## DG 20:2_22:6

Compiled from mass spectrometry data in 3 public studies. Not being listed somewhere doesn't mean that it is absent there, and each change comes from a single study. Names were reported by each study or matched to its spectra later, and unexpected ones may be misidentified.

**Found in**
kidney (Mus musculus) | 1 study
liver (Mus musculus) | 1 study
liver tumor (Mus musculus) | 1 study

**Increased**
pansteatitis vs healthy, in males [adipose tissue of wild-caught male Mozambique tilapia from Loskop Dam]: 3.1× (n=9)